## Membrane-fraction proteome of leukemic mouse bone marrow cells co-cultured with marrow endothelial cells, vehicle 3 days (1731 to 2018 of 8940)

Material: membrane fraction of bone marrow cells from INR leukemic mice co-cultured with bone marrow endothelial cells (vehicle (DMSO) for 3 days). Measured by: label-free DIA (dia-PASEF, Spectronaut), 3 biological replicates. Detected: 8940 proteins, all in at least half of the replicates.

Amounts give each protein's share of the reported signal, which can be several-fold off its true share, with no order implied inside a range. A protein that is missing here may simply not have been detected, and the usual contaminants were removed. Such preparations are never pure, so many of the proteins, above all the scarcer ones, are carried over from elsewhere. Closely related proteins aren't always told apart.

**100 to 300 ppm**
gene_name,protein_name
Afg3l2,Mitochondrial inner membrane m-AAA protease component AFG3L2
Ak4,"Adenylate kinase 4, mitochondrial"
Alyref,THO complex subunit 4
Ankrd13a,Ankyrin repeat domain-containing protein 13A
Ass1,Argininosuccinate synthase
Baz2a,Bromodomain adjacent to zinc finger domain protein 2A
Bop1,Ribosome biogenesis protein BOP1
Bzw2,eIF5-mimic protein 1
Capn5,Calpain-5
Casp8,Caspase-8
Clpb,Mitochondrial disaggregase
Cnp,"2',3'-cyclic-nucleotide 3'-phosphodiesterase"
Cpd,Carboxypeptidase D
Ctnnd1,Catenin delta-1
Cyb5r1,NADH-cytochrome b5 reductase 1
Dcps,m7GpppX diphosphatase
Dpm3,Dolichol-phosphate mannosyltransferase subunit 3
Dpysl2,Dihydropyrimidinase-related protein 2
Eif3f,Eukaryotic translation initiation factor 3 subunit F
Eif5b,Eukaryotic translation initiation factor 5B
Emilin1,EMILIN-1
Emilin2,EMILIN-2
Eml2,Echinoderm microtubule-associated protein-like 2
Exoc3,Exocyst complex component 3
Exoc4,Exocyst complex component 4
Fkbp10,Peptidyl-prolyl cis-trans isomerase FKBP10
Gosr2,Golgi SNAP receptor complex member 2
Grpel2,"GrpE protein homolog 2, mitochondrial"
H2ac4/H2ac6/H2ac7/…,Histone H2A type 1-B
Hnrnpul1,Heterogeneous nuclear ribonucleoprotein U-like protein 1
Hs2st1,Heparan sulfate 2-O-sulfotransferase 1
Il13ra1,Interleukin-13 receptor subunit alpha-1
Itsn2,Intersectin-2
Kdm1a,Lysine-specific histone demethylase 1A
Lrrc8c,Volume-regulated anion channel subunit LRRC8C
Lsg1,Large subunit GTPase 1 homolog
Mat2b,Methionine adenosyltransferase 2 subunit beta
Mcu,"Calcium uniporter protein, mitochondrial"
Mgat1,"Alpha-1,3-mannosyl-glycoprotein 2-beta-N-acetylglucosaminyltransferase"
Mical1,[F-actin]-monooxygenase MICAL1
Mpc2,Mitochondrial pyruvate carrier 2
Mri1,Methylthioribose-1-phosphate isomerase
Naa15,"N-alpha-acetyltransferase 15, NatA auxiliary subunit"
Nckap1l,Nck-associated protein 1-like
Nploc4,Nuclear protein localization protein 4 homolog
Nucks1,Nuclear ubiquitous casein and cyclin-dependent kinase substrate 1
Nxf1,Nuclear RNA export factor 1
Osbp,Oxysterol-binding protein 1
Parl,"Presenilin-associated rhomboid-like protein, mitochondrial"
Parp1,Poly [ADP-ribose] polymerase 1
Pcbd2,Pterin-4-alpha-carbinolamine dehydratase 2
Pdp2,"[Pyruvate dehydrogenase [acetyl-transferring]]-phosphatase 2, mitochondrial"
Pdxdc1,Pyridoxal-dependent decarboxylase domain-containing protein 1
Pitpna,Phosphatidylinositol transfer protein alpha isoform
Pkn1,Serine/threonine-protein kinase N1
Pkn3,Serine/threonine-protein kinase N3
Plaa,Phospholipase A-2-activating protein
Pola1,DNA polymerase alpha catalytic subunit
Polr2a,DNA-directed RNA polymerase II subunit RPB1
Ppp2r2a,Serine/threonine-protein phosphatase 2A 55 kDa regulatory subunit B alpha isoform
Prkacb,cAMP-dependent protein kinase catalytic subunit beta
Prodh,"Proline dehydrogenase 1, mitochondrial"
Ptp4a2,Protein tyrosine phosphatase type IVA 2
Reps1,RalBP1-associated Eps domain-containing protein 1
Rpl36a,Large ribosomal subunit protein eL42
Rplp2,Large ribosomal subunit protein P2
Samsn1,SAM domain-containing protein SAMSN-1
Scd2,Stearoyl-CoA desaturase 2
Scyl1,N-terminal kinase-like protein
Sec31a,Protein transport protein Sec31A
Sema4d,Semaphorin-4D
Sh3glb1,Endophilin-B1
Slc12a9,Solute carrier family 12 member 9
Slc2a3,"Solute carrier family 2, facilitated glucose transporter member 3"
Slc38a10,Solute carrier family 38 member 10
Smc1a,Structural maintenance of chromosomes protein 1A
Smc2,Structural maintenance of chromosomes protein 2
Smc3,Structural maintenance of chromosomes protein 3
Smpd2,Sphingomyelin phosphodiesterase 2
Snrnp40,U5 small nuclear ribonucleoprotein 40 kDa protein
Snx12,Sorting nexin-12
Strn3,Striatin-3
Sts,Steryl-sulfatase
Tfb1m,"Dimethyladenosine transferase 1, mitochondrial"
Tjp2,Tight junction protein 2
Tmem254,Transmembrane protein 254
Tmem63a,Mechanosensitive cation channel TMEM63A
Top1,DNA topoisomerase 1
Trmt10c,tRNA methyltransferase 10 homolog C
Tsg101,Tumor susceptibility gene 101 protein
Tspan31,Tetraspanin-31
Ubac2,Ubiquitin-associated domain-containing protein 2
Ube4b,Ubiquitin conjugation factor E4 B
Ufsp2,Ufm1-specific protease 2
Umps,Uridine 5'-monophosphate synthase
Upf2,Regulator of nonsense transcripts 2
Usp7,Ubiquitin carboxyl-terminal hydrolase 7
Vars2,"Valine--tRNA ligase, mitochondrial"
Was,Actin nucleation-promoting factor WAS
Wipf1,WAS/WASL-interacting protein family member 1
Xpnpep1,Xaa-Pro aminopeptidase 1
Zdhhc13,Palmitoyltransferase ZDHHC13
Zdhhc17,Palmitoyltransferase ZDHHC17

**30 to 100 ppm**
gene,description
Aars2,"Alanine--tRNA ligase, mitochondrial"
Acad10,Acyl-CoA dehydrogenase family member 10
Acin1,Apoptotic chromatin condensation inducer in the nucleus
Acp1,Low molecular weight phosphotyrosine protein phosphatase
Acvrl1,Activin receptor type-1-like
Afg3l1,Mitochondrial inner membrane m-AAA protease component AFG3L1
Agpat4,1-acyl-sn-glycerol-3-phosphate acyltransferase delta
Aimp1,Aminoacyl tRNA synthase complex-interacting multifunctional protein 1
Akr1b7,Aldo-keto reductase family 1 member B7
Akt1,RAC-alpha serine/threonine-protein kinase
Alg10b,"Dol-P-Glc:Glc(2)Man(9)GlcNAc(2)-PP-Dol alpha-1,2-glucosyltransferase"
Alg9,"Alpha-1,2-mannosyltransferase ALG9"
Arap2,"Arf-GAP with Rho-GAP domain, ANK repeat and PH domain-containing protein 2"
Atp6v0a2,V-type proton ATPase 116 kDa subunit a 2
Atp9b,Probable phospholipid-transporting ATPase IIB
B3GNT2,"N-acetyllactosaminide beta-1,3-N-acetylglucosaminyltransferase 2"
Bag6,Large proline-rich protein BAG6
Bclaf1,Bcl-2-associated transcription factor 1
Bnip3l,BCL2/adenovirus E1B 19 kDa protein-interacting protein 3-like
Brd4,Bromodomain-containing protein 4
Capn1,Calpain-1 catalytic subunit
Cbfb,Core-binding factor subunit beta
Cbr4,3-oxoacyl-[acyl-carrier-protein] reductase
Ccdc22,Coiled-coil domain-containing protein 22
Ccdc51,Mitochondrial potassium channel
Cd93,Complement component C1q receptor
Cdc73,Parafibromin
Cdv3,Protein CDV3
Clasp1,CLIP-associating protein 1
Clic4,Chloride intracellular channel protein 4
Clptm1l,Lipid scramblase CLPTM1L
Cops2,COP9 signalosome complex subunit 2
Cops4,COP9 signalosome complex subunit 4
Coq7,"NADPH-dependent 3-demethoxyubiquinone 3-hydroxylase, mitochondrial"
Cpsf6,Cleavage and polyadenylation specificity factor subunit 6
Creld2,Protein disulfide isomerase Creld2
Ctbs,Di-N-acetylchitobiase
Cul3,Cullin-3
Dars2,"Aspartate--tRNA ligase, mitochondrial"
Dbt,"Lipoamide acyltransferase component of branched-chain alpha-keto acid dehydrogenase complex, mitochondrial"
Derl2,Derlin-2
Dhrs7b,Dehydrogenase/reductase SDR family member 7B
Dlg1,Disks large homolog 1
Dnaja1,DnaJ homolog subfamily A member 1
Dpy19l1,Protein C-mannosyl-transferase DPY19L1
Dtymk,Thymidylate kinase
Dvl3,Segment polarity protein dishevelled homolog DVL-3
Ei24,Etoposide-induced protein 2.4
Eif2b4,Translation initiation factor eIF2B subunit delta
Eif3d,Eukaryotic translation initiation factor 3 subunit D
Eif3i,Eukaryotic translation initiation factor 3 subunit I
Eif4b,Eukaryotic translation initiation factor 4B
Elac2,Zinc phosphodiesterase ELAC protein 2
Elovl1,Very long chain fatty acid elongase 1
Epb41,Protein 4.1
Eppk1,Epiplakin
Ergic2,Endoplasmic reticulum-Golgi intermediate compartment protein 2
Ero1b,ERO1-like protein beta
Fam107b,Protein FAM107B
Fuca2,Plasma alpha-L-fucosidase
Gatm,"Glycine amidinotransferase, mitochondrial"
Gfer,FAD-linked sulfhydryl oxidase ALR
Ggta1,"N-acetyllactosaminide alpha-1,3-galactosyltransferase"
Glrx3,Glutaredoxin-3
Golga7,Golgin subfamily A member 7
Golim4,Golgi integral membrane protein 4
Golm1,Golgi membrane protein 1
Golt1b,Vesicle transport protein GOT1B
Got1,"Aspartate aminotransferase, cytoplasmic"
Gsr,"Glutathione reductase, mitochondrial"
Haao,"3-hydroxyanthranilate 3,4-dioxygenase"
Hacl1,2-hydroxyacyl-CoA lyase 1
Hdac3,Histone deacetylase 3
Hdhd5,Haloacid dehalogenase-like hydrolase domain-containing 5
Hp,Haptoglobin
Hsdl1,Inactive hydroxysteroid dehydrogenase-like protein 1
Hsdl2,Hydroxysteroid dehydrogenase-like protein 2
Hsph1,Heat shock protein 105 kDa
Iars1,"Isoleucine--tRNA ligase, cytoplasmic"
Jam3,Junctional adhesion molecule C
Kars1,Lysine--tRNA ligase
Kat7,Histone acetyltransferase KAT7
Kdm3a,Lysine-specific demethylase 3A
Khdrbs1,"KH domain-containing, RNA-binding, signal transduction-associated protein 1"
L2hgdh,"L-2-hydroxyglutarate dehydrogenase, mitochondrial"
Lamtor3,Ragulator complex protein LAMTOR3
Lamtor4,Ragulator complex protein LAMTOR4
Lonp2,"Lon protease homolog 2, peroxisomal"
Lrfn4,Leucine-rich repeat and fibronectin type-III domain-containing protein 4
Lsm14a,Protein LSM14 homolog A
Lsm2,U6 snRNA-associated Sm-like protein LSm2
Luc7l3,Luc7-like protein 3
Ly6e,Lymphocyte antigen 6E
Mapk3,Mitogen-activated protein kinase 3
Mfsd5,Molybdate-anion transporter
Mgat5,"Alpha-1,6-mannosylglycoprotein 6-beta-N-acetylglucosaminyltransferase A"
Micu1,"Calcium uptake protein 1, mitochondrial"
Mipep,Mitochondrial intermediate peptidase
Mospd2,Motile sperm domain-containing protein 2
Mrpl2,Large ribosomal subunit protein uL2m
Mrpl44,Large ribosomal subunit protein mL44
Mrps28,Small ribosomal subunit protein bS1m
Msh6,DNA mismatch repair protein Msh6
Mtnd4,NADH-ubiquinone oxidoreductase chain 4
Mtnd5,NADH-ubiquinone oxidoreductase chain 5
Myl6,Myosin light polypeptide 6
Napsa,Napsin-A
Ncf2,Neutrophil cytosol factor 2
Ndufa6,NADH dehydrogenase [ubiquinone] 1 alpha subcomplex subunit 6
Necap2,Adaptin ear-binding coat-associated protein 2
Neu1,Sialidase-1
Nfs1,Cysteine desulfurase
Nqo1,NAD(P)H dehydrogenase [quinone] 1
Nsun2,RNA cytosine C(5)-methyltransferase NSUN2
Nup50,Nuclear pore complex protein Nup50
Parp3,Protein mono-ADP-ribosyltransferase PARP3
Pde12,"2',5'-phosphodiesterase 12"
Pdia5,Protein disulfide-isomerase A5
Pex16,Peroxisomal membrane protein PEX16
Pfdn2,Prefoldin subunit 2
Pi4k2a,Phosphatidylinositol 4-kinase type 2-alpha
Plp2,Proteolipid protein 2
Plscr1,Phospholipid scramblase 1
Pml,Protein PML
Pofut2,GDP-fucose protein O-fucosyltransferase 2
Pon3,Serum paraoxonase/lactonase 3
Ppid,Peptidyl-prolyl cis-trans isomerase D
Ppil1,Peptidyl-prolyl cis-trans isomerase-like 1
Ppp2ca,Serine/threonine-protein phosphatase 2A catalytic subunit alpha isoform
Prkar2a,cAMP-dependent protein kinase type II-alpha regulatory subunit
Prrc2c,Protein PRRC2C
Pspc1,Paraspeckle component 1
Qars1,Glutamine--tRNA ligase
Qsox2,Sulfhydryl oxidase 2
Rab9a,Ras-related protein Rab-9A
Rabac1,Prenylated Rab acceptor protein 1
Rasa3,Ras GTPase-activating protein 3
Rhot2,Mitochondrial Rho GTPase 2
Rnf213,E3 ubiquitin-protein ligase RNF213
Rnps1,RNA-binding protein with serine-rich domain 1
Rpl23,Large ribosomal subunit protein uL14
Rprd1b,Regulation of nuclear pre-mRNA domain-containing protein 1B
Rps6ka3,Ribosomal protein S6 kinase alpha-3
Rraga,Ras-related GTP-binding protein A
Rsl1d1,Ribosomal L1 domain-containing protein 1
S100a4,Protein S100-A4
Sdcbp,Syntenin-1
Septin6,Septin-6
Sf3a2,Splicing factor 3A subunit 2
Sh3bp1,SH3 domain-binding protein 1
Slc15a4,Solute carrier family 15 member 4
Slc25a15,Mitochondrial ornithine transporter 1
Slc25a17,Peroxisomal membrane protein PMP34
Slc4a7,Sodium bicarbonate cotransporter 3
Smpd4,Sphingomyelin phosphodiesterase 4
Snap23,Synaptosomal-associated protein 23
Snx1,Sorting nexin-1
Srrm2,Serine/arginine repetitive matrix protein 2
Steap3,Metalloreductase STEAP3
Surf1,Surfeit locus protein 1
Sympk,Symplekin
Tapt1,Transmembrane anterior posterior transformation protein 1
Tbc1d15,TBC1 domain family member 15
Tbc1d2,TBC1 domain family member 2A
Tbl1xr1,F-box-like/WD repeat-containing protein TBL1XR1
Tmem106b,Transmembrane protein 106B
Tmem205,Transmembrane protein 205
Tmem245,Transmembrane protein 245
Tmem258,Dolichyl-diphosphooligosaccharide--protein glycosyltransferase subunit TMEM258
Tor1a,Torsin-1A
Tor2a,Torsin-2A
Tp53bp1,TP53-binding protein 1
Trip12,E3 ubiquitin-protein ligase TRIP12
Tsn,Translin
Ube2e2,Ubiquitin-conjugating enzyme E2 E2
Ubxn4,UBX domain-containing protein 4
Unc13d,Protein unc-13 homolog D
Usp15,Ubiquitin carboxyl-terminal hydrolase 15
Vma12,Vacuolar ATPase assembly protein VMA12
Vma22,Vacuolar ATPase assembly protein VMA22
Vrk2,Serine/threonine-protein kinase VRK2
Vti1b,Vesicle transport through interaction with t-SNAREs homolog 1B
Wdr5,WD repeat-containing protein 5
Yif1b,Protein YIF1B
Yipf4,Protein YIPF4